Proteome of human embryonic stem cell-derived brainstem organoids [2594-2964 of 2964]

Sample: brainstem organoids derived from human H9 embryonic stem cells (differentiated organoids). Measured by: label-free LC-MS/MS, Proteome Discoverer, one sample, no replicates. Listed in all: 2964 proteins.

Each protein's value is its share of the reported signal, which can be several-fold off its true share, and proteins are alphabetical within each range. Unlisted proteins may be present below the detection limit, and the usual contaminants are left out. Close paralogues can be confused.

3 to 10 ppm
- ACAD9, Complex I assembly factor ACAD9, mitochondrial
- AFG2A, ATPase family gene 2 protein homolog A
- ARID3A, AT-rich interactive domain-containing protein 3A
- ATP6AP2, Renin receptor
- ATP6V1G2, V-type proton ATPase subunit G 2
- BAZ2A, Bromodomain adjacent to zinc finger domain protein 2A
- BMS1, Ribosome biogenesis protein BMS1 homolog
- CDK4, Cyclin-dependent kinase 4
- CELSR2, Cadherin EGF LAG seven-pass G-type receptor 2
- CIAO2B, Cytosolic iron-sulfur assembly component 2B
- CLN6, Ceroid-lipofuscinosis neuronal protein 6
- CLPTM1, Putative lipid scramblase CLPTM1
- COX7C, Cytochrome c oxidase subunit 7C, mitochondrial
- CRNKL1, Crooked neck-like protein 1
- CTNND2, Catenin delta-2
- DERL1, Derlin-1
- DSP, Desmoplakin
- EIF4G3, Eukaryotic translation initiation factor 4 gamma 3
- EPHX1, Epoxide hydrolase 1
- FLVCR1, Choline/ethanolamine transporter FLVCR1
- GADD45GIP1, Large ribosomal subunit protein mL64
- GEMIN5, Gem-associated protein 5
- GINS3, DNA replication complex GINS protein PSF3
- GSK3A, Glycogen synthase kinase-3 alpha
- HS2ST1, Heparan sulfate 2-O-sulfotransferase 1
- INTS3, Integrator complex subunit 3
- MAD1L1, Mitotic spindle assembly checkpoint protein MAD1
- MRE11, Double-strand break repair protein MRE11
- MRPL46, Large ribosomal subunit protein mL46
- MRPL48, Large ribosomal subunit protein mL48
- MRPS17, Small ribosomal subunit protein uS17m
- MRPS6, Small ribosomal subunit protein bS6m
- NAPRT, Nicotinate phosphoribosyltransferase
- NDUFA12, NADH dehydrogenase [ubiquinone] 1 alpha subcomplex subunit 12
- NUP188, Nucleoporin NUP188
- PAWR, PRKC apoptosis WT1 regulator protein
- PDHX, Pyruvate dehydrogenase protein X component, mitochondrial
- PLK1, Serine/threonine-protein kinase PLK1
- POGLUT2, Protein O-glucosyltransferase 2
- POLR2C, DNA-directed RNA polymerase II subunit RPB3
- PTK2, Focal adhesion kinase 1
- PXN, Paxillin
- RBM33, RNA-binding protein 33
- RCL1, RNA 3'-terminal phosphate cyclase-like protein
- RPF1, Ribosome production factor 1
- SCD, Stearoyl-CoA desaturase
- SMAP1, Stromal membrane-associated protein 1
- SNX18, Sorting nexin-18
- STK25, Serine/threonine-protein kinase 25
- SUN1, SUN domain-containing protein 1
- SYNJ2BP, Synaptojanin-2-binding protein
- TAMM41, Phosphatidate cytidylyltransferase, mitochondrial
- TIAL1, Nucleolysin TIAR
- TRMT10C, tRNA methyltransferase 10 homolog C
- TTC5, Tetratricopeptide repeat protein 5
- TXNDC15, Thioredoxin domain-containing protein 15
- UBE2S, Ubiquitin-conjugating enzyme E2 S
- UTP6, U3 small nucleolar RNA-associated protein 6 homolog
- VEZF1, Vascular endothelial zinc finger 1
- WASHC3, WASH complex subunit 3
- XPNPEP3, Xaa-Pro aminopeptidase 3
- ZNF579, Zinc finger protein 579

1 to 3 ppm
- AATF, Protein AATF
- ABCB7, Iron-sulfur clusters transporter ABCB7, mitochondrial
- ABCF3, ATP-binding cassette sub-family F member 3
- ABR, Active breakpoint cluster region-related protein
- ACAD8, Isobutyryl-CoA dehydrogenase, mitochondrial
- ACTR1B, Beta-centractin
- AHCYL2, Adenosylhomocysteinase 3
- ANAPC1, Anaphase-promoting complex subunit 1
- ANK3, Ankyrin-3
- ANKLE2, Ankyrin repeat and LEM domain-containing protein 2
- ANKRD17, Ankyrin repeat domain-containing protein 17
- ANKRD28, Serine/threonine-protein phosphatase 6 regulatory ankyrin repeat subunit A
- ANXA11, Annexin A11
- ARF5, ADP-ribosylation factor 5
- ARFGEF1, Brefeldin A-inhibited guanine nucleotide-exchange protein 1
- ARL8A, ADP-ribosylation factor-like protein 8A
- BCAM, Basal cell adhesion molecule
- BCKDK, Branched-chain alpha-ketoacid dehydrogenase kinase
- BEND3, BEN domain-containing protein 3
- BTAF1, TATA-binding protein-associated factor 172
- BYSL, Bystin
- CADM1, Cell adhesion molecule 1
- CBX2, Chromobox protein homolog 2
- CCDC137, Coiled-coil domain-containing protein 137
- CCDC59, Thyroid transcription factor 1-associated protein 26
- CDC20, Cell division cycle protein 20 homolog
- CECR2, Chromatin remodeling regulator CECR2
- CELF2, CUGBP Elav-like family member 2
- CENPF, Centromere protein F
- CERT1, Ceramide transfer protein
- CLASP2, CLIP-associating protein 2
- CLPP, ATP-dependent Clp protease proteolytic subunit, mitochondrial
- CNOT2, CCR4-NOT transcription complex subunit 2
- CNOT3, CCR4-NOT transcription complex subunit 3
- CNOT9, CCR4-NOT transcription complex subunit 9
- COL1A2, Collagen alpha-2(I) chain
- COL4A2, Collagen alpha-2(IV) chain
- COPS7A, COP9 signalosome complex subunit 7a
- COQ5, 2-methoxy-6-polyprenyl-1,4-benzoquinol methylase, mitochondrial
- CPT1A, Carnitine O-palmitoyltransferase 1, liver isoform
- CREB1, Cyclic AMP-responsive element-binding protein 1
- CSNK1E, Casein kinase I isoform epsilon
- CYFIP2, Cytoplasmic FMR1-interacting protein 2
- DAP3, Small ribosomal subunit protein mS29
- DCN, Decorin
- DDX10, Probable ATP-dependent RNA helicase DDX10
- DDX19B, ATP-dependent RNA helicase DDX19B
- DHODH, Dihydroorotate dehydrogenase (quinone), mitochondrial
- DHTKD1, 2-oxoadipate dehydrogenase complex component E1
- DHX37, Probable ATP-dependent RNA helicase DHX37
- DIAPH1, Protein diaphanous homolog 1
- DIMT1, Dimethyladenosine transferase
- DIS3L2, DIS3-like exonuclease 2
- DLGAP5, Disks large-associated protein 5
- DNAAF5, Dynein axonemal assembly factor 5
- DRG2, Developmentally-regulated GTP-binding protein 2
- DSG2, Desmoglein-2
- EIF4E2, Eukaryotic translation initiation factor 4E type 2
- EMG1, Ribosomal RNA small subunit methyltransferase NEP1
- ENY2, Transcription and mRNA export factor ENY2
- EP400, E1A-binding protein p400
- ERBB2, Receptor tyrosine-protein kinase erbB-2
- ESF1, ESF1 homolog
- EXOC2, Exocyst complex component 2
- FABP3, Fatty acid-binding protein, heart
- FAF1, FAS-associated factor 1
- FAR1, Fatty acyl-CoA reductase 1
- FLAD1, FAD synthase
- FN1, Fibronectin
- FOXK1, Forkhead box protein K1
- GALNT7, N-acetylgalactosaminyltransferase 7
- GATC, Glutamyl-tRNA(Gln) amidotransferase subunit C, mitochondrial
- GID8, Glucose-induced degradation protein 8 homolog
- GJA1, Gap junction alpha-1 protein
- GLS, Glutaminase kidney isoform, mitochondrial
- GNL3L, Guanine nucleotide-binding protein-like 3-like protein
- GOLGA3, Golgin subfamily A member 3
- GPT2, Alanine aminotransferase 2
- GTF3C1, General transcription factor 3C polypeptide 1
- GTF3C2, General transcription factor 3C polypeptide 2
- GULP1, PTB domain-containing engulfment adapter protein 1
- H1-3, Histone H1.3
- HACL1, 2-hydroxyacyl-CoA lyase 1
- HAX1, HCLS1-associated protein X-1
- HBS1L, HBS1-like protein
- HDAC1, Histone deacetylase 1
- HLA-C, HLA class I histocompatibility antigen, C alpha chain
- HMOX1, Heme oxygenase 1
- IGSF1, Immunoglobulin superfamily member 1
- IMP4, U3 small nucleolar ribonucleoprotein protein IMP4
- IMPDH1, Inosine-5'-monophosphate dehydrogenase 1
- ISCA2, Iron-sulfur cluster assembly 2 homolog, mitochondrial
- ITGA5, Integrin alpha-5
- ITGAV, Integrin alpha-V
- KRR1, KRR1 small subunit processome component homolog
- LAMA5, Laminin subunit alpha-5
- LPP, Lipoma-preferred partner
- LTBP1, Latent-transforming growth factor beta-binding protein 1
- MAK16, Protein MAK16 homolog
- MANBA, Beta-mannosidase
- MCU, Calcium uniporter protein, mitochondrial
- MED15, Mediator of RNA polymerase II transcription subunit 15
- MINK1, Misshapen-like kinase 1
- MIPEP, Mitochondrial intermediate peptidase
- MMRN1, Multimerin-1
- MORF4L1, Mortality factor 4-like protein 1
- MRC2, C-type mannose receptor 2
- MRPL24, Large ribosomal subunit protein uL24m
- MRPL28, Large ribosomal subunit protein bL28m
- MRPL3, Large ribosomal subunit protein uL3m
- MRPL49, Large ribosomal subunit protein mL49
- MRPL52, Large ribosomal subunit protein mL52
- MRPL58, Large ribosomal subunit protein mL62
- MRPS5, Small ribosomal subunit protein uS5m
- MTFP1, Mitochondrial fission process protein 1
- MXRA5, Matrix-remodeling-associated protein 5
- MYOF, Myoferlin
- NAV1, Neuron navigator 1
- NDUFA4, Cytochrome c oxidase subunit NDUFA4
- NDUFB4, NADH dehydrogenase [ubiquinone] 1 beta subcomplex subunit 4
- NELFB, Negative elongation factor B
- NELL2, Protein kinase C-binding protein NELL2
- NEU1, Sialidase-1
- NID1, Nidogen-1
- NKRF, NF-kappa-B-repressing factor
- NOC4L, Nucleolar complex protein 4 homolog
- NOL10, Nucleolar protein 10
- NOL11, Nucleolar protein 11
- NOP53, Ribosome biogenesis protein NOP53
- NPLOC4, Nuclear protein localization protein 4 homolog
- NSUN5, 28S rRNA (cytosine-C(5))-methyltransferase
- NT5DC1, 5'-nucleotidase domain-containing protein 1
- NUDT4, Diphosphoinositol polyphosphate phosphohydrolase 2
- NVL, Nuclear valosin-containing protein-like
- OCLN, Occludin
- OSCP1, Protein OSCP1
- P3H3, Prolyl 3-hydroxylase 3
- PACS1, Phosphofurin acidic cluster sorting protein 1
- PARN, Poly(A)-specific ribonuclease PARN
- PDE12, 2',5'-phosphodiesterase 12
- PDP1, [Pyruvate dehydrogenase [acetyl-transferring]]-phosphatase 1, mitochondrial
- PDPR, Pyruvate dehydrogenase phosphatase regulatory subunit, mitochondrial
- PHC1, Polyhomeotic-like protein 1
- PHF23, PHD finger protein 23
- PHF3, PHD finger protein 3
- PI4K2A, Phosphatidylinositol 4-kinase type 2-alpha
- PLTP, Phospholipid transfer protein
- POLR1A, DNA-directed RNA polymerase I subunit RPA1
- POLR1F, DNA-directed RNA polymerase I subunit RPA43
- POLR1G, DNA-directed RNA polymerase I subunit RPA34
- PPOX, Protoporphyrinogen oxidase
- PPP1R10, Serine/threonine-protein phosphatase 1 regulatory subunit 10
- PPP1R9A, Neurabin-1
- PPP2R1B, Serine/threonine-protein phosphatase 2A 65 kDa regulatory subunit A beta isoform
- PPP6R3, Serine/threonine-protein phosphatase 6 regulatory subunit 3
- PRKACB, cAMP-dependent protein kinase catalytic subunit beta
- PRMT6, Protein arginine N-methyltransferase 6
- PROM1, Prominin-1
- PRORP, Mitochondrial ribonuclease P catalytic subunit
- PRPSAP1, Phosphoribosyl pyrophosphate synthase-associated protein 1
- PSAP, Prosaposin
- PSMD5, 26S proteasome non-ATPase regulatory subunit 5
- PTPRZ1, Receptor-type tyrosine-protein phosphatase zeta
- PWP2, Periodic tryptophan protein 2 homolog
- RAB4A, Ras-related protein Rab-4A
- RABL2A, Rab-like protein 2A
- RBBP6, E3 ubiquitin-protein ligase RBBP6
- RBM6, RNA-binding protein 6
- RCC1L, RCC1-like G exchanging factor-like protein
- RECQL, ATP-dependent DNA helicase Q1
- REXO2, Oligoribonuclease, mitochondrial
- RNASEH2C, Ribonuclease H2 subunit C
- RPL26L1, Ribosomal protein uL24-like
- RRP1, Ribosomal RNA processing protein 1 homolog A
- RRP8, Ribosomal RNA-processing protein 8
- SAMD4B, Protein Smaug homolog 2
- SBNO1, Protein strawberry notch homolog 1
- SCPEP1, Retinoid-inducible serine carboxypeptidase
- SDK2, Protein sidekick-2
- SEC24B, Protein transport protein Sec24B
- SEPTIN10, Septin-10
- SEPTIN5, Septin-5
- SERPINE2, Glia-derived nexin
- SHMT1, Serine hydroxymethyltransferase, cytosolic
- SKIC3, Superkiller complex protein 3
- SLC12A2, Solute carrier family 12 member 2
- SLC30A9, Proton-coupled zinc antiporter SLC30A9, mitochondrial
- SLC35A4, SLC35A4 upstream open reading frame protein
- SLC39A10, Zinc transporter ZIP10
- SLX9, Ribosome biogenesis protein SLX9 homolog
- SMAD1, Mothers against decapentaplegic homolog 1
- SMARCA1, SWI/SNF-related matrix-associated actin-dependent regulator of chromatin subfamily A member 1
- SNAP29, Synaptosomal-associated protein 29
- SPATS2L, SPATS2-like protein
- SREK1, Splicing regulatory glutamine/lysine-rich protein 1
- SRSF8, Serine/arginine-rich splicing factor 8
- SSBP3, Single-stranded DNA-binding protein 3
- STAG2, Cohesin subunit SA-2
- STRN4, Striatin-4
- STX12, Syntaxin-12
- STX18, Syntaxin-18
- STX8, Syntaxin-8
- STXBP2, Syntaxin-binding protein 2
- SUGP1, SURP and G-patch domain-containing protein 1
- TACC3, Transforming acidic coiled-coil-containing protein 3
- TBC1D4, TBC1 domain family member 4
- TBRG4, FAST kinase domain-containing protein 4
- TEX10, Testis-expressed protein 10
- TIMM10B, Mitochondrial import inner membrane translocase subunit Tim10 B
- TLE1, Transducin-like enhancer protein 1
- TMTC3, Protein O-mannosyl-transferase TMTC3
- TMUB1, Transmembrane and ubiquitin-like domain-containing protein 1
- TPM2, Tropomyosin beta chain
- TRIM24, Transcription intermediary factor 1-alpha
- TRIM33, E3 ubiquitin-protein ligase TRIM33
- TSC22D4, TSC22 domain family protein 4
- UAP1, UDP-N-acetylhexosamine pyrophosphorylase
- UBE4B, Ubiquitin conjugation factor E4 B
- UCHL5, Ubiquitin carboxyl-terminal hydrolase isozyme L5
- UHRF1, E3 ubiquitin-protein ligase UHRF1
- VRTN, Vertnin
- VWA5A, von Willebrand factor A domain-containing protein 5A
- WDR3, WD repeat-containing protein 3
- YY1, Transcriptional repressor protein YY1
- ZC2HC1A, Zinc finger C2HC domain-containing protein 1A
- ZC3HAV1, Zinc finger CCCH-type antiviral protein 1
- ZNG1F, Zinc-regulated GTPase metalloprotein activator 1F

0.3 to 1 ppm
- ABT1, Activator of basal transcription 1
- ACTN3, Alpha-actinin-3
- AGR3, Anterior gradient protein 3
- AHNAK, Neuroblast differentiation-associated protein AHNAK
- ARG2, Arginase-2, mitochondrial
- ATP11C, Phospholipid-transporting ATPase IG
- C6orf132, Uncharacterized protein C6orf132
- CAPG, Macrophage-capping protein
- CDH6, Cadherin-6
- CEMIP2, Cell surface hyaluronidase CEMIP2
- CGNL1, Cingulin-like protein 1
- CHCHD1, Small ribosomal subunit protein mS37
- CHD1, Chromodomain-helicase-DNA-binding protein 1
- CHD8, Chromodomain-helicase-DNA-binding protein 8
- COL5A1, Collagen alpha-1(V) chain
- CWC15, Spliceosome-associated protein CWC15 homolog
- DDX28, Probable ATP-dependent RNA helicase DDX28
- DHX33, ATP-dependent RNA helicase DHX33
- DICER1, Endoribonuclease Dicer
- DNAJB6, DnaJ homolog subfamily B member 6
- DST, Dystonin
- DUSP11, RNA/RNP complex-1-interacting phosphatase
- EML1, Echinoderm microtubule-associated protein-like 1
- EPPK1, Epiplakin
- F11R, Junctional adhesion molecule A
- FBLN1, Fibulin-1
- FOXP4, Forkhead box protein P4
- HTT, Huntingtin
- KIF15, Kinesin-like protein KIF15
- KIF20A, Kinesin-like protein KIF20A
- KLC2, Kinesin light chain 2
- LSR, Lipolysis-stimulated lipoprotein receptor
- MGA, MAX gene-associated protein
- MOV10, Helicase MOV-10
- MRPL9, Large ribosomal subunit protein bL9m
- MXRA8, Matrix remodeling-associated protein 8
- NCBP1, Nuclear cap-binding protein subunit 1
- NFXL1, NF-X1-type zinc finger protein NFXL1
- NRP2, Neuropilin-2
- NUSAP1, Nucleolar and spindle-associated protein 1
- PABPC3, Polyadenylate-binding protein 3
- PALS1, Protein PALS1
- POLRMT, DNA-directed RNA polymerase, mitochondrial
- PPP2R5B, Serine/threonine-protein phosphatase 2A 56 kDa regulatory subunit beta isoform
- PPP4C, Serine/threonine-protein phosphatase 4 catalytic subunit
- PTPRD, Receptor-type tyrosine-protein phosphatase delta
- PTPRS, Receptor-type tyrosine-protein phosphatase S
- PUM3, Pumilio homolog 3
- RBM7, RNA-binding protein 7
- RPAP1, RNA polymerase II-associated protein 1
- RPL22L1, Ribosomal protein eL22-like
- RPUSD2, Pseudouridylate synthase RPUSD2
- SEMA4C, Semaphorin-4C
- SLC38A10, Solute carrier family 38 member 10
- SMARCAD1, SWI/SNF-related matrix-associated actin-dependent regulator of chromatin subfamily A containing DEAD/H box 1
- SP100, Nuclear autoantigen Sp-100
- STOM, Stomatin
- SUPT4H1, Transcription elongation factor SPT4
- TFB2M, Dimethyladenosine transferase 2, mitochondrial
- TMEM231, Transmembrane protein 231
- WDR74, WD repeat-containing protein 74
- WDR75, WD repeat-containing protein 75
- YBX3, Y-box-binding protein 3
- ZNF281, Zinc finger protein 281

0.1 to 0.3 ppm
- AKAP1, A-kinase anchor protein 1, mitochondrial
- AURKA, Aurora kinase A
- BUB1B, Mitotic checkpoint serine/threonine-protein kinase BUB1 beta
- CRYM, Ketimine reductase mu-crystallin
- DAPK1, Death-associated protein kinase 1
- DHX57, Putative ATP-dependent RNA helicase DHX57
- H2BC20P, Putative histone H2B type 2-C
- HEATR1, HEAT repeat-containing protein 1
- LLGL2, LLGL scribble cell polarity complex component 2
- MRPL44, Large ribosomal subunit protein mL44
- PACSIN3, Protein kinase C and casein kinase substrate in neurons protein 3
- PCDHB5, Protocadherin beta-5
- RAB25, Ras-related protein Rab-25
- SCAF11, Protein SCAF11
- SLIT2, Slit homolog 2 protein

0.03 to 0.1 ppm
- GUF1, Translation factor GUF1, mitochondrial
- OAF, Out at first protein homolog
- SPATA18, Mitochondria-eating protein